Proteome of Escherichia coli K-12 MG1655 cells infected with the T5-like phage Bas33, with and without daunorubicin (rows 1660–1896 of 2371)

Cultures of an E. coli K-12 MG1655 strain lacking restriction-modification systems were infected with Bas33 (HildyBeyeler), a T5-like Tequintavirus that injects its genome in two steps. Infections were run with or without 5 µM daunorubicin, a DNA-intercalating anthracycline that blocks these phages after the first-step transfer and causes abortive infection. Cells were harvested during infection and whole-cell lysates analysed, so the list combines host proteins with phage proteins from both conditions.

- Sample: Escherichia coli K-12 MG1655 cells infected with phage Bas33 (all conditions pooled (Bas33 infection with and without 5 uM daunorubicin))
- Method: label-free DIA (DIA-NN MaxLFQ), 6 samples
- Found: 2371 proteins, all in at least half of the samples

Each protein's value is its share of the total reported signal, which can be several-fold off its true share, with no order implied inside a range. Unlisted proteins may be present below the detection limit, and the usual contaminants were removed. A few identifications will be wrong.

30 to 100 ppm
artJ (ABC transporter arginine-binding protein 1); bas33_0050 (DNA primase); bas33_0132 (Phage protein); bas33_0138 (I-spanin); bas33_0187 (Uncharacterized protein); birA (Bifunctional ligase/repressor BirA); cirA (Colicin I receptor); csdE (Sulfur acceptor protein CsdE); cusR (Transcriptional regulatory protein CusR); cysN (Sulfate adenylyltransferase subunit 1); dacB (D-alanyl-D-alanine carboxypeptidase DacB); dgoR (Galactonate operon transcriptional repressor); dnaQ (DNA polymerase III subunit epsilon); entA (2,3-dihydro-2,3-dihydroxybenzoate dehydrogenase); eptB (Kdo(2)-lipid A phosphoethanolamine 7''-transferase); fadA (3-ketoacyl-CoA thiolase FadA); hemW (Heme chaperone HemW); hlyE (Hemolysin E, chromosomal); hmp (Flavohemoprotein); holC (DNA polymerase III subunit chi).
iaaA (Isoaspartyl peptidase); ldcC (Constitutive lysine decarboxylase); mazG (Nucleoside triphosphate pyrophosphohydrolase); menI (1,4-dihydroxy-2-naphthoyl-CoA hydrolase); metC (Cystathionine beta-lyase MetC); msrP (Protein-methionine-sulfoxide reductase catalytic subunit MsrP); mutM (Formamidopyrimidine-DNA glycosylase); nuoL (NADH-quinone oxidoreductase subunit L); pabC (Aminodeoxychorismate lyase); plsX (Phosphate acyltransferase); prkB (Probable phosphoribulokinase); purD (Phosphoribosylamine--glycine ligase); purL (Phosphoribosylformylglycinamidine synthase); rbsA (Ribose import ATP-binding protein RbsA); rdsA (Ribosomal RNA dihydrouridine synthase); rfaH (Transcription antitermination protein RfaH); rimJ ([Ribosomal protein uS5]-alanine N-acetyltransferase); sad (Succinate semialdehyde dehydrogenase [NAD(P)+] Sad); sufA (Iron-sulfur cluster assembly protein SufA); tadA (tRNA-specific adenosine deaminase).
tatD (3'-5' ssDNA/RNA exonuclease TatD); tdcB (L-threonine dehydratase catabolic TdcB); trpE (Anthranilate synthase component 1); waaQ (Lipopolysaccharide heptosyltransferase 3); yaeR (Uncharacterized protein YaeR); yafJ (Putative glutamine amidotransferase YafJ); yaiI (UPF0178 protein YaiI); ybaK (Cys-tRNA(Pro)/Cys-tRNA(Cys) deacylase YbaK); yciC (UPF0259 membrane protein YciC); yfdH (Prophage bactoprenol glucosyl transferase homolog); yigI (Medium/long-chain acyl-CoA thioesterase YigI); yjjA (Uncharacterized protein YjjA); yoaE (UPF0053 inner membrane protein YoaE).

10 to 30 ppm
ade (Adenine deaminase); agaR (Putative aga operon transcriptional repressor); alsB (D-allose-binding periplasmic protein); amiA (N-acetylmuramoyl-L-alanine amidase AmiA); amiB (N-acetylmuramoyl-L-alanine amidase AmiB); amiD (N-acetylmuramoyl-L-alanine amidase AmiD); ampC (Beta-lactamase); appB (Cytochrome bd-II ubiquinol oxidase subunit 2); appC (Cytochrome bd-II ubiquinol oxidase subunit 1); araA (L-arabinose isomerase).
argH (Argininosuccinate lyase); aroM (Protein AroM); artQ (Arginine ABC transporter permease protein ArtQ); astB (N-succinylarginine dihydrolase); astD (N-succinylglutamate 5-semialdehyde dehydrogenase); astE (Succinylglutamate desuccinylase); bas33_0018 (Tape measure protein); bas33_0019 (Distal tail protein); bas33_0051 (DUF7415 domain-containing protein); bas33_0063 (Homing endonuclease).
bas33_0088 (Uncharacterized protein); bas33_0115 (Phage protein); bas33_0116 (Uncharacterized protein); bas33_0124 (Uncharacterized protein); bas33_0154 (HNH nuclease domain-containing protein); bas33_0176 (Uncharacterized protein); bas33_0193 (Receptor-binding tail tip protein); bsmA (Lipoprotein BsmA); btsR (Transcriptional regulatory protein BtsR); cecR (HTH-type transcriptional dual regulator CecR).
clsA (Cardiolipin synthase A); coaE (Dephospho-CoA kinase); cydC (Glutathione/L-cysteine transport system ATP-binding/permease protein CydC); cysM (Cysteine synthase B); cytR (HTH-type transcriptional repressor CytR); dctA (Aerobic C4-dicarboxylate transport protein); dedD (Cell division protein DedD); dmlA (D-malate dehydrogenase [decarboxylating]); dnaG (DNA primase); ebgR (HTH-type transcriptional regulator EbgR).
entC (Isochorismate synthase EntC); eptC (Phosphoethanolamine transferase EptC); eutC (Ethanolamine ammonia-lyase small subunit); exoX (Exodeoxyribonuclease 10); fepB (Ferric enterobactin-binding periplasmic protein FepB); frmB (S-formylglutathione hydrolase FrmB); fsaA (Fructose-6-phosphate aldolase 1); galR (HTH-type transcriptional regulator GalR); garD (Galactarate dehydratase (L-threo-forming)); ggaR (HTH-type transcriptional regulator GgaR).
glcC (Glc operon transcriptional activator); glnG (DNA-binding transcriptional regulator NtrC); glsA2 (Glutaminase 2); greB (Transcription elongation factor GreB); grxA (Glutaredoxin 1); helD (DNA helicase IV); hisH (Imidazole glycerol phosphate synthase subunit HisH); holE (DNA polymerase III subunit theta); hslJ (Heat shock protein HslJ); htrL (Protein HtrL).
hyaF (Hydrogenase-1 operon protein HyaF); hycE (Formate hydrogenlyase subunit 5); hypD (Hydrogenase maturation factor HypD); ilvB (Acetolactate synthase isozyme 1 large subunit); ilvD (Dihydroxy-acid dehydratase); ilvN (Acetolactate synthase isozyme 1 small subunit); ispD (2-C-methyl-D-erythritol 4-phosphate cytidylyltransferase); lacI (Lactose operon repressor); ldcA (Murein tetrapeptide carboxypeptidase); leuC (3-isopropylmalate dehydratase large subunit).
lgt (Phosphatidylglycerol--prolipoprotein diacylglyceryl transferase); lolE (Lipoprotein-releasing system transmembrane protein LolE); lsrR (Transcriptional regulator LsrR); lysC (Lysine-sensitive aspartokinase 3); lysP (Lysine-specific permease LysP); malY (Protein MalY); menF (Isochorismate synthase MenF); metB (Cystathionine gamma-synthase); mglA (Galactose/methyl galactoside import ATP-binding protein MglA); modF (ABC transporter ATP-binding protein ModF).
mpaA (Murein peptide amidase A); mrdA (Peptidoglycan D,D-transpeptidase MrdA); mrdB (Peptidoglycan glycosyltransferase MrdB); mutT (8-oxo-dGTP diphosphatase); nhaR (Transcriptional activator protein NhaR); nlpA (Lipoprotein 28); nth (Endonuclease III); paaX (Transcriptional repressor PaaX); pbpG (D-alanyl-D-alanine endopeptidase); plsC (1-acyl-sn-glycerol-3-phosphate acyltransferase).
pncB (Nicotinate phosphoribosyltransferase); potF (Putrescine-binding periplasmic protein PotF); priB (Replication restart protein PriB); prlF (Antitoxin PrlF); prmC (Release factor glutamine methyltransferase); prpB (2-methylisocitrate lyase); pspB (Phage shock protein B); ptrB (Protease 2); purM (Phosphoribosylformylglycinamidine cyclo-ligase); purN (Phosphoribosylglycinamide formyltransferase).
putP (Sodium/proline symporter); pxpA (5-oxoprolinase subunit A); racR (DNA-binding transcriptional repressor RacR); radA (DNA repair protein RadA); rarA (Replication-associated recombination protein A); ratA (Ribosome association toxin RatA); rbn (Ribonuclease BN); recD (RecBCD enzyme subunit RecD); recJ (Single-stranded-DNA-specific exonuclease RecJ); rep (ATP-dependent DNA helicase Rep).
rffG (dTDP-glucose 4,6-dehydratase 2); rimL (Ribosomal-protein-serine acetyltransferase); rlmD (23S rRNA (uracil(1939)-C(5))-methyltransferase RlmD); rmuC (DNA recombination protein RmuC); rnhB (Ribonuclease HII); rseP (Regulator of sigma-E protease RseP); rssB (Regulator of RpoS); rsxG (Ion-translocating oxidoreductase complex subunit G); rutR (HTH-type transcriptional regulator RutR); sapD (Putrescine export system ATP-binding protein SapD).
sapF (Putrescine export system ATP-binding protein SapF); selO (Protein nucleotidyltransferase SelO); smrB (Ribosome rescue factor SmrB); sppA (Protease 4); srkA (Stress response kinase A); srlE (PTS system glucitol/sorbitol-specific EIIB component); ssnA (Putative aminohydrolase SsnA); tatC (Sec-independent protein translocase protein TatC); tcyL (L-cystine transport system permease protein TcyL); tdcG (L-serine dehydratase TdcG).
torC (Cytochrome c-type protein TorC); trmO (tRNA (adenine(37)-N6)-methyltransferase); truA (tRNA pseudouridine synthase A); ubiH (2-octaprenyl-6-methoxyphenol hydroxylase); uhpA (Transcriptional regulatory protein UhpA); uidR (HTH-type transcriptional regulator UidR); uppP (Undecaprenyl-diphosphatase); uxuR (Uxu operon transcriptional regulator); waaC (Lipopolysaccharide heptosyltransferase 1); xdhD (Probable hypoxanthine oxidase XdhD).
xseA (Exodeoxyribonuclease 7 large subunit); yafK (Putative L,D-transpeptidase YafK); yaiW (Uncharacterized protein YaiW); ybbA (Uncharacterized ABC transporter ATP-binding protein YbbA); ybbJ (Inner membrane protein YbbJ); ybdF (Uncharacterized protein YbdF); ybfE (Uncharacterized protein YbfE); ybgC (Acyl-CoA thioester hydrolase YbgC); ybhK (Putative gluconeogenesis factor); ybjS (Uncharacterized protein YbjS).
ycbB (Probable L,D-transpeptidase YcbB); yceM (Putative oxidoreductase YceM); ycgN (UPF0260 protein YcgN); ycjX (Ras-like GTPase YcjX); ydcI (Uncharacterized HTH-type transcriptional regulator YdcI); ydgD (Uncharacterized serine protease YdgD); ydjF (Uncharacterized HTH-type transcriptional regulator YdjF); ydjY (Uncharacterized protein YdjY); yeaE (Methylglyoxal reductase YeaE); yebG (Uncharacterized protein YebG).
yebO (Uncharacterized protein YebO); yebY (Uncharacterized protein YebY); yeiG (S-formylglutathione hydrolase YeiG); yeiR (Zinc chaperone YeiR); yffB (Protein YffB); yfhM (Alpha-2-macroglobulin); ygaP (Thiosulfate sulfurtransferase YgaP); ygeR (Uncharacterized lipoprotein YgeR); ygfM (Uncharacterized protein YgfM); yggT (Uncharacterized protein YggT).
yhhM (Uncharacterized protein YhhM); yiaJ (DNA-binding transcriptional repressor YiaJ); yidR (Uncharacterized protein YidR); yigA (Uncharacterized protein YigA); yjgM (Uncharacterized N-acetyltransferase YjgM); yjjX (Inosine/xanthosine triphosphatase); yobH (Uncharacterized protein YobH); ypdB (Transcriptional regulatory protein YpdB); yqaB (Fructose-1-phosphate phosphatase YqaB); yqgF (Putative pre-16S rRNA nuclease).
yqhA (UPF0114 protein YqhA); yrdD (Uncharacterized protein YrdD); yrfG (GMP/IMP nucleotidase YrfG); zntA (Zinc/cadmium/lead-transporting P-type ATPase).